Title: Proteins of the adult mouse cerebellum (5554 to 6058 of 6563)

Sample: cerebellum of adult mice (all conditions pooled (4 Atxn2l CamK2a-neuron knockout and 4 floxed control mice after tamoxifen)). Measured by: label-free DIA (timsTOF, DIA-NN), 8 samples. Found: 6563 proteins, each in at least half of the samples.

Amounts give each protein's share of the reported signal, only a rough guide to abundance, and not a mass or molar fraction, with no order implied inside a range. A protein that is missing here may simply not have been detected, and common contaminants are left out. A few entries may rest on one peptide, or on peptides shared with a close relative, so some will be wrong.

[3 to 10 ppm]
gene_name	protein	matched_species
AAGAB		
ABCA3		
ABCA9		
ABCB5		
ACAD10		
ACSS3		
ACTA1		
ADA		
ADCY6		
AKAP13		
ALDH1L2		
ANAPC11		
ANAPC5		
ANPEP		
AP4M1		
AP4S1		
ARC		
ARHGAP27		
ARHGAP6		
ARMCX2		
ARNT2		
ARSB		
ATG13		
ATG14		
ATP11C		
ATP23		
ATP9B		
AXIN1		
AXL		
B3GLCT		
BACE1		
BAP1		
BBS7		
BCHE		
BHLHE22		
BICRA		
BMPR1A		
BOP1		
BRD7		
C1orf50		
C2CD4C		
CA13		
CAAP1		
CABIN1		
CABLES2		
CABP1		
CACUL1		
CAMK2N1		
CANT1		
CASP2		
CASP6		
CASTOR2		
CBX6		
CBX8		
CCS		
CD99L2		
CDH19		
CDK12		
CDK2AP1		
CDK5RAP3		
CEMIP2		
CEP290		
CEP57		
CEP97		
CHAC2		
CHCHD7		
CHD6		
CHDH		
CHKA		
CIAO2A		
CIBAR1		
CLK3		
CNEP1R1		
CNIH1		
COG6		
COL14A1		
COL4A6		
COMMD7		
CPQ		
CRACD		
CRIPT		
CRTC3		
CSMD3		
CTHRC1		
DAD1		
DAZAP2		
DCAF13		
DCAF5		
DCP2		
DCUN1D3		
DDX18		
DDX20		
DENND6A		
DHCR24		
DHRS13		
DHTKD1		
DHX35		
DHX57		
DLG5		
DNAAF9		
DNAJB9		
DNMT3A		
DNTTIP1		
DNTTIP2		
DOCK2		
DOP1B		
DPH1		
DPH5		
DPH6		
DPY19L1		
DROSHA		
DRP2		
DTNBP1		
DTYMK		
DUS2		
DYRK1B		
DYSF		
ECEL1		
ECHDC3		
EEIG1		
EEIG2		
EHMT1		
EIF2AK4		
ELF2		
EMC8		
EMSY		
EPB41L5		
EPHB1		
EPHX2		
ERBB4		
ERCC3		
ERMP1		
ERO1B		
EXOSC10		
EXOSC4		
EYA3		
FADS2		
FAH		
FAM169A	Soluble lamin-associated protein of 75 kDa isoform X2	Neomonachus schauinslandi
FAM76B		
FAM89B		
FAT3		
FAXC		
FBN1		
FBXL18		
FBXO4		
FCHSD1		
FDFT1		
FGD1		
FGD2		
FGGY		
FHIP2B		
FLRT2		
FNBP4		
FRA10AC1		
FRMPD1		
FSTL1		
FUT11		
GAA		
GALE		
GALNT2		
GAS2L1		
GATAD1		
GBA1		
GBP7		
GEMIN5		
GEMIN8		
GGA2		
GMEB1		
GNG8		
GPC4		
GRAMD1A		
GRIP2		
HEATR6		
HELZ		
HIVEP2		
HMBOX1		
HYCC1		
IER3IP1		
IFT140		
IFT172		
IFT52		
IGDCC4		
ILDR2		
IMP3		
INTS14		
INTS2		
IRAK1		
IRAK4		
IRS1		
ITGB1BP1		
ITGB3		
ITIH1		
JAK2		
JMJD1C		
JUN		
KANK1		
KATNA1		
KBTBD4		
KCNA3		
KCNA4		
KCNH2		
KCNQ3		
KCTD13		
KCTD5		
KCTD6		
KDM3B		
KDM5A		
KDM5B		
KDM5C		
KIAA1522	KIAA1522	Felis catus
KIF21B		
KIFC2		
KLF12		
KLHL36		
KLHL9		
KPNA5		
KPTN		
LAMP5		
LHX1		
LMLN		
LMTK2		
LONRF2		
LPIN1		
LRIG1		
LRP6		
LRRC1		
LRRC7		
LRRK2		
LRRN2		
LRRTM4		
LSM5		
LTN1		
MAN1A2		
MAP2K3		
MAP3K20		
MAST4		
MAU2		
MCM2		
MCMBP		
MCRS1		
MDGA1		
MED12		
MED4		
MEGF9		
METTL26		
MEX3C		
MGP		
MIER1		
MIGA1		
MOCS1		
MON1A		
MOSPD1		
MPDU1		
MPPED2		
MRPS10		
MRPS24		
MRPS31		
MRPS6		
MSL3		
MTFMT		
MTO1		
MYT1L		
NANOS1		
NDC1		
NDE1		
NDN		
NECTIN3		
NEK1		
NEK6		
NELFA		
NEU1		
NFATC1		
NFKB2		
NFRKB		
NGLY1		
NHLRC2		
NIPSNAP3A		
NMD3		
NOA1		
NOTCH2		
NRBF2		
NRP1		
NSA2		
NSD2		
NSG2		
NSMAF		
NSMCE1		
NTN1		
NTNG1		
NTNG2		
NXN		
NXT1		
NXT2		
NYAP1		
OARD1		
OLFM2		
OSBPL3		
OTUB2		
OTUD5		
P2RY1		
PABPC5		
PAK4		
PAN2		
PAQR4		
PARD6A		
PARD6B		
PARG		
PARP12		
PCGF2		
PCID2		
PDE4DIP		
PDE8B		
PDIA5		
PEG3		
PEX3		
PGAP4		
PHAF1		
PIK3C2A		
PIP5K1B		
PKNOX1		
PLD1		
PLEKHF2		
PLEKHM2		
PLOD1		
PLPPR2		
PLPPR3		
PLXDC2		
PNO1		
PNPLA2		
POLR3A		
POLR3B		
POMGNT1		
POMP		
POP1		
PPFIBP1		
PPIL2		
PPM1D		
PPOX		
PPP1R11		
PRAF2		
PRDM10		
PRICKLE1		
PRKAG2		
PRKCQ		
PRPF39		
PRR14		
PSMB8		
PTGFRN		
PTPDC1		
PTPN12		
PTPRK		
PTPRT		
PUM3		
RAB37		
RAD50		
RADIL		
RASIP1		
RBM6		
RC3H1		
RCC1L		
RDH5		
RFC1		
RFESD		
RGL3		
RIMBP2		
RINT1		
RIOK3		
RNF31		
RNGTT		
RNPC3		
RPA3		
RSBN1L		
RUSF1		
RWDD2A		
RWDD4		
SAMD4A		
SAMD4B		
SAMD8		
SAP130		
SAP30BP		
SCAF1		
SDK2		
SEC24D		
SERPINF2		
SETD1A		
SETD1B		
SF3B5		
SH2D3C		
SHPK		
SLC15A2		
SLC23A2		
SLC25A10		
SLC25A24		
SLC31A1		
SLC35B1		
SLC35F3		
SLC4A5		
SLC6A11		
SLITRK2		
SLITRK3		
SMARCAD1		
SMOC1		
SMYD3		
SNX8		
SOGA1		
SOWAHA		
SOWAHC		
SOX5		
SPATA5		
SPATS2L		
SPCS3		
SPEG		
SPG21		
SPRED3		
SRBD1		
SSBP2		
ST3GAL3		
ST3GAL4		
ST8SIA3		
STN1		
STX2		
STXBP4		
SUFU		
SUMF1		
TAF13		
TAF7		
TBC1D23		
TBC1D8B		
TBRG4		
TCAIM		
TCOF1		
TDP1		
TEAD1		
TECPR2		
TENM3		
TFAP2A		
TFB1M		
TFDP1		
TGFBRAP1		
THBS1		
THOC6		
TIMM17B		
TIMP3		
TKFC		
TMEM106B	Transmembrane protein 106B	Sarcophilus harrisii
TMEM132E	Transmembrane protein 132E	Ursus americanus
TMEM143	Transmembrane protein 143 isoform X2	Erinaceus europaeus
TMSB4X		
TOMM5		
TOR1AIP1		
TPH2		
TPP1		
TRHDE		
TRIM56		
TRIP6		
TSNAX		
TSPAN15		
TTC14		
TTC39B		
TTLL1		
TTLL7		
TUT4		
TXNL4B		
TYRO3		
UBE2Q2		
UBE2W		
UBR5		
UEVLD		
UGDH		
UNC13B		
UNCX		
USP16		
USP33		
USP34		
USP35		
UST		
UTP4		
VRK3		
VSTM2L		
WDR19		
WDR41		
WDR74		
WDR81		
XIAP		
XPOT		
YOD1		
ZBTB11		
ZBTB8OS		
ZC3H10		
ZC3H11A		
ZC3H12B		
ZFAND5		
ZFP3		
ZFP37		
ZFPL1		
ZFYVE28		
ZHX2		
ZMIZ1		
ZNF146		
ZNF260		
ZNF346		
ZNF622		
ZNRF1		
ZYX		